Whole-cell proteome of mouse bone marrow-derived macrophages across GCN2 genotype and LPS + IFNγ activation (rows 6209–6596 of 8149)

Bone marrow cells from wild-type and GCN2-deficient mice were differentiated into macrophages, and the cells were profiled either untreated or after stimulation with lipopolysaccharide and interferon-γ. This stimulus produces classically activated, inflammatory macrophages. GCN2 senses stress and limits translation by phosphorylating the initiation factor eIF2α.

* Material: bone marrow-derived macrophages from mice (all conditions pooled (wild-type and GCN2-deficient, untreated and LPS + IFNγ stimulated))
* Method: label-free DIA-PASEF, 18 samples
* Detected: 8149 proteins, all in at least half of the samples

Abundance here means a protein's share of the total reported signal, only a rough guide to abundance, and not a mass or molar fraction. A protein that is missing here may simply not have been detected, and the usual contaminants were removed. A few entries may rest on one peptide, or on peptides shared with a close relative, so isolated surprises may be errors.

Rank	Symbol	Share (ppm)	Seen in
6209	Plekha3	7.8	18/18
6210	Rgcc	7.8	17/18
6211	Wdr73	7.8	18/18
6212	Rad17	7.8	18/18
6213	Romo1	7.7	18/18
6214	Znf143	7.7	18/18
6215	Gpn1	7.7	18/18
6216	Tada2b	7.7	18/18
6217	Lhfpl2	7.7	14/18
6218	Pex10	7.7	18/18
6219	Psen2	7.7	18/18
6220	Ifrd1	7.7	18/18
6221	Ints6	7.7	18/18
6222	Chd2	7.7	18/18
6223	Spout1	7.7	18/18
6224	Icoslg	7.7	18/18
6225	Pcdhgc3	7.7	18/18
6226	Ppp1r8	7.7	18/18
6227	Sft2d3	7.7	18/18
6228	Polr2h	7.7	18/18
6229	Il18	7.7	18/18
6230	Mib2	7.7	18/18
6231	Mrpl2	7.7	18/18
6232	Mrps10	7.7	18/18
6233	Pgk2	7.7	18/18
6234	Tlk2	7.7	18/18
6235	Ulk1	7.6	18/18
6236	Pex6	7.6	18/18
6237	Sin3b	7.6	18/18
6238	Tnrc18	7.6	18/18
6239	Sparcl1	7.6	18/18
6240	Tmem254	7.6	18/18
6241	Csnk1g1	7.6	18/18
6242	Rce1	7.6	18/18
6243	Acyp2	7.6	18/18
6244	Aasdhppt	7.6	18/18
6245	Jdp2	7.6	12/18
6246	Apobec1	7.6	18/18
6247	Casp2	7.6	18/18
6248	Rxra	7.6	18/18
6249	Sharpin	7.6	18/18
6250	Pdf	7.5	18/18
6251	Ace	7.5	14/18
6252	Trim35	7.5	18/18
6253	Uaca	7.5	18/18
6254	Pigx	7.5	18/18
6255	Chek2	7.5	18/18
6256	F8a1	7.5	18/18
6257	Large1	7.5	18/18
6258	Mcub	7.5	18/18
6259	Leng8	7.5	18/18
6260	Klf15	7.5	18/18
6261	Gpat4	7.5	18/18
6262	Dnah7c	7.5	16/18
6263	Fbxo42	7.5	18/18
6264	Dip2c	7.5	18/18
6265	Sugp2	7.5	18/18
6266	Cmip	7.5	18/18
6267	Sowahc	7.5	18/18
6268	Ccna2	7.5	16/18
6269	Sipa1l3	7.5	18/18
6270	Gtpbp3	7.5	18/18
6271	Nusap1	7.5	14/18
6272	Chaf1a	7.5	18/18
6273	Ercc3	7.5	18/18
6274	Cfap418	7.5	18/18
6275	Tada3	7.5	18/18
6276	Slc36a4	7.5	18/18
6277	Tlr1	7.5	18/18
6278	Fosl2	7.5	18/18
6279	Arhgef37	7.5	14/18
6280	Stk11	7.4	18/18
6281	Cisd3	7.4	15/18
6282	Ube3b	7.4	18/18
6283	Ino80e	7.4	17/18
6284	Klhl25	7.4	18/18
6285	Susd3	7.4	18/18
6286	Raet1d	7.4	18/18
6287	Glcci1	7.4	18/18
6288	Zfp362	7.4	13/18
6289	Lamc1	7.4	18/18
6290	Ulk3	7.4	18/18
6291	Ankrd54	7.4	18/18
6292	Unk	7.4	18/18
6293	Ubn1	7.4	17/18
6294	Rtf2	7.4	18/18
6295	Smc5	7.4	18/18
6296	Selenon	7.4	18/18
6297	Med4	7.4	18/18
6298	Phldb1	7.4	18/18
6299	Cks1b	7.3	18/18
6300	Minpp1	7.3	18/18
6301	Cd83	7.3	18/18
6302	Ap3s2	7.3	18/18
6303	Gtf2h2	7.3	18/18
6304	Batf2	7.3	13/18
6305	Kdm3a	7.3	18/18
6306	Gnptg	7.3	18/18
6307	Nsd2	7.3	18/18
6308	Tdrkh	7.3	18/18
6309	Map4k2	7.3	18/18
6310	Pomgnt1	7.3	18/18
6311	Ppp2r5b	7.3	18/18
6312	Oit3	7.3	18/18
6313	Kat6a	7.3	18/18
6314	Mx1	7.3	12/18
6315	Smim12	7.3	18/18
6316	Taf12	7.3	18/18
6317	Rbm38	7.3	18/18
6318	Mtif3	7.3	18/18
6319	Golim4	7.3	18/18
6320	Elp6	7.3	18/18
6321	Orai1	7.3	18/18
6322	Tubgcp6	7.3	18/18
6323	Rxrb	7.3	18/18
6324	Coq7	7.3	18/18
6325	Ap4s1	7.2	18/18
6326	Trit1	7.2	18/18
6327	C2cd2l	7.2	18/18
6328	Slx9	7.2	18/18
6329	Nedd1	7.2	18/18
6330	Col18a1	7.2	18/18
6331	Tdg	7.2	18/18
6332	Tmem144	7.2	18/18
6333	Akap11	7.2	18/18
6334	Znf281	7.2	18/18
6335	Taf8	7.2	18/18
6336	Dennd1c	7.2	18/18
6337	Pdia5	7.2	18/18
6338	Rbm33	7.2	18/18
6339	Ccr5	7.2	18/18
6340	Usf2	7.2	18/18
6341	Nr2c1	7.2	18/18
6342	Rabgap1l	7.2	18/18
6343	Bub1b	7.2	18/18
6344	Nme4	7.2	18/18
6345	Asf1b	7.2	18/18
6346	Cryzl2	7.2	18/18
6347	Chaf1b	7.2	18/18
6348	Ttf1	7.1	18/18
6349	Mecp2	7.1	18/18
6350	Cactin	7.1	18/18
6351	Myo9b	7.1	18/18
6352	Neo1	7.1	18/18
6353	Aldh1l2	7.1	18/18
6354	Tmem35b	7.1	18/18
6355	Orc4	7.1	18/18
6356	Rbm19	7.1	18/18
6357	Tbp	7.1	18/18
6358	Ctsg	7.1	18/18
6359	Pyurf	7.1	18/18
6360	Gstm4	7.1	18/18
6361	Traf3ip3	7.1	18/18
6362	Mff	7.1	18/18
6363	Elf2	7.1	18/18
6364	Enpp2	7.1	18/18
6365	Map3k4	7.1	18/18
6366	Pou2f1	7.1	18/18
6367	Dcp1a	7.1	18/18
6368	Arf2	7	18/18
6369	Mettl3	7	18/18
6370	Chac2	7	18/18
6371	Ccnh	7	18/18
6372	Rhoh	7	18/18
6373	Ctu1	7	18/18
6374	Mapk8ip3	7	18/18
6375	Cyb561d2	7	18/18
6376	Samd4b	7	18/18
6377	Rbmx2	7	18/18
6378	Cct6b	7	18/18
6379	Lcn2	7	18/18
6380	Tmem63b	7	18/18
6381	Plod2	7	17/18
6382	Cnot6l	7	18/18
6383	Atn1	7	18/18
6384	Dapp1	7	18/18
6385	Cenatac	7	18/18
6386	B3gnt3	7	18/18
6387	Znf106	7	18/18
6388	Cnot8	7	18/18
6389	Pmf1	7	18/18
6390	Septin10	7	18/18
6391	Mblac1	7	18/18
6392	Phf11b	7	17/18
6393	Dhx37	7	18/18
6394	Zmym4	7	18/18
6395	Cd151	7	18/18
6396	Usp16	7	18/18
6397	Bhmt	7	18/18
6398	Fgfr1op2	7	18/18
6399	Pfn2	7	18/18
6400	Ifnl2	7	10/18
6401	Lyplal1	7	18/18
6402	Nufip1	7	17/18
6403	Atxn1l	6.9	18/18
6404	Ganc	6.9	18/18
6405	Mettl2	6.9	18/18
6406	Incenp	6.9	18/18
6407	Mtrf1l	6.9	18/18
6408	Ogg1	6.9	18/18
6409	Sirt6	6.9	18/18
6410	Zfp869	6.9	18/18
6411	Cyhr1	6.9	18/18
6412	Nemp1	6.9	18/18
6413	Rfx5	6.9	18/18
6414	Rab3a	6.9	18/18
6415	Nsl1	6.9	18/18
6416	Rsrc2	6.9	18/18
6417	E2f4	6.9	18/18
6418	Slc46a3	6.9	16/18
6419	Slc35b4	6.9	18/18
6420	Ino80	6.9	18/18
6421	Cnep1r1	6.9	18/18
6422	Sdhaf2	6.9	18/18
6423	Abi3	6.9	18/18
6424	Atp13a3	6.9	18/18
6425	Atpaf2	6.9	18/18
6426	Tk1	6.9	12/18
6427	Znf512	6.9	18/18
6428	Pwwp2b	6.9	18/18
6429	Otud5	6.9	18/18
6430	Fcrls	6.9	13/18
6431	Znf280c	6.8	18/18
6432	Pank3	6.8	18/18
6433	Smc6	6.8	18/18
6434	Pold4	6.8	18/18
6435	Haus2	6.8	18/18
6436	Mlxip	6.8	18/18
6437	Ptcd2	6.8	18/18
6438	Tnfsf10	6.8	12/18
6439	Tnip2	6.8	18/18
6440	Mzt1	6.8	18/18
6441	Ctsf	6.8	18/18
6442	Hdac8	6.8	18/18
6443	Gps2	6.8	18/18
6444	Ddx55	6.8	18/18
6445	Brf1	6.8	17/18
6446	Znrf1	6.8	18/18
6447	Rcan1	6.8	16/18
6448	Dhrsx	6.8	18/18
6449	Lbh	6.8	18/18
6450	Ubr1	6.8	18/18
6451	Nsmce3	6.8	18/18
6452	Hmces	6.8	18/18
6453	Cyp4f16	6.8	18/18
6454	Atg4c	6.8	18/18
6455	Ankrd40	6.8	18/18
6456	Bin3	6.8	18/18
6457	Npy	6.8	18/18
6458	Rhof	6.7	18/18
6459	Tarm1	6.7	10/18
6460	Lrrc27	6.7	18/18
6461	Ints14	6.7	18/18
6462	Ext2	6.7	18/18
6463	Snx19	6.7	16/18
6464	Csrp2	6.7	17/18
6465	Jmy	6.7	18/18
6466	Rnpepl1	6.7	18/18
6467	Gtf2h3	6.7	18/18
6468	Samsn1	6.7	18/18
6469	Them4	6.7	18/18
6470	Cdc42ep2	6.7	12/18
6471	Gm4841	6.7	13/18
6472	Prkg1	6.7	18/18
6473	Rmnd5b	6.7	14/18
6474	Nip7	6.7	18/18
6475	Med27	6.7	18/18
6476	Cep152	6.7	18/18
6477	Fibp	6.7	18/18
6478	Dgka	6.7	18/18
6479	Abcb11	6.7	18/18
6480	4933434E20Rik	6.7	16/18
6481	Tmem131	6.7	18/18
6482	Rab15	6.7	18/18
6483	Prune2	6.7	18/18
6484	Acad10	6.7	18/18
6485	Napepld	6.7	18/18
6486	Prr14	6.7	18/18
6487	Edem1	6.7	18/18
6488	Trerf1	6.7	18/18
6489	Mical2	6.7	18/18
6490	Timm21	6.7	18/18
6491	L2hgdh	6.7	18/18
6492	Panx1	6.6	18/18
6493	Mrpl32	6.6	18/18
6494	Dgkq	6.6	18/18
6495	Pnisr	6.6	18/18
6496	Acap3	6.6	17/18
6497	Znf385a	6.6	18/18
6498	Slc30a5	6.6	18/18
6499	Ring1	6.6	18/18
6500	Lrrc75a	6.6	18/18
6501	Peli1	6.6	18/18
6502	Smg7	6.6	18/18
6503	Castor2	6.6	18/18
6504	Snip1	6.6	18/18
6505	Eola1	6.6	17/18
6506	Fstl1	6.6	18/18
6507	Prc1	6.6	16/18
6508	Kcnn4	6.6	18/18
6509	Wars2	6.6	18/18
6510	Abhd11	6.6	18/18
6511	Sh2d1b	6.6	16/18
6512	Pdzd11	6.6	18/18
6513	Crtap	6.6	18/18
6514	Tdrd3	6.6	18/18
6515	Timmdc1	6.6	18/18
6516	Mfhas1	6.6	18/18
6517	Stk38l	6.6	18/18
6518	Isg20l2	6.6	18/18
6519	Pyroxd1	6.5	18/18
6520	Plpp2	6.5	18/18
6521	Trim30c	6.5	18/18
6522	Zfc3h1	6.5	18/18
6523	Col11a1	6.5	17/18
6524	Id2	6.5	12/18
6525	Cwc25	6.5	18/18
6526	Noc3l	6.5	18/18
6527	Zbtb11	6.5	18/18
6528	B4galt5	6.5	17/18
6529	Rnf34	6.5	18/18
6530	Slc12a2	6.5	18/18
6531	Nfkbie	6.5	18/18
6532	Dalrd3	6.5	18/18
6533	Sec14l1	6.5	18/18
6534	Nf2	6.5	18/18
6535	Tmem260	6.5	18/18
6536	Camsap1	6.5	18/18
6537	Plekhn1	6.5	18/18
6538	Q8C708	6.5	18/18
6539	Qtrt2	6.5	18/18
6540	Tbc1d20	6.5	18/18
6541	Josd2	6.5	16/18
6542	Atr	6.5	18/18
6543	Slc25a25	6.5	14/18
6544	Megf10	6.5	18/18
6545	Gle1	6.5	18/18
6546	Gpn2	6.5	18/18
6547	Ccl7	6.5	12/18
6548	Pkp4	6.4	18/18
6549	Nfatc3	6.4	18/18
6550	Taf2	6.4	18/18
6551	Cdc42bpg	6.4	18/18
6552	Slc35a1	6.4	18/18
6553	Cox7a2l	6.4	18/18
6554	Scin	6.4	18/18
6555	Uimc1	6.4	18/18
6556	Rassf5	6.4	18/18
6557	Ccpg1	6.4	18/18
6558	Slc25a33/Slc25a36	6.4	18/18
6559	Ctif	6.4	18/18
6560	Tti2	6.4	18/18
6561	Alg10b	6.4	18/18
6562	2900026A02Rik	6.4	18/18
6563	Bcar1	6.4	17/18
6564	Nfe2l2	6.4	18/18
6565	Uros	6.4	18/18
6566	Dgcr8	6.4	18/18
6567	Ubald1	6.4	18/18
6568	Deptor	6.4	15/18
6569	Usp38	6.4	18/18
6570	Apbb2	6.4	18/18
6571	St3gal4	6.4	18/18
6572	Mgat4b	6.4	17/18
6573	Pigo	6.4	18/18
6574	Arhgap26	6.4	18/18
6575	S100a1	6.4	18/18
6576	Pde2a	6.4	18/18
6577	Slfn4	6.4	12/18
6578	Haao	6.4	15/18
6579	Dhrs13	6.4	18/18
6580	Trim13	6.4	18/18
6581	Fam20c	6.4	18/18
6582	Hacl1	6.3	18/18
6583	Coa5	6.3	18/18
6584	Ddx11	6.3	17/18
6585	Mrpl48	6.3	18/18
6586	Ppm1d	6.3	17/18
6587	Mapkbp1	6.3	16/18
6588	Abhd17a	6.3	14/18
6589	Hmbox1	6.3	18/18
6590	Amacr	6.3	18/18
6591	Rp9	6.3	18/18
6592	Tapt1	6.3	18/18
6593	Dph6	6.3	18/18
6594	Mtco1	6.3	18/18
6595	Phospho1	6.3	14/18
6596	Aff1	6.3	18/18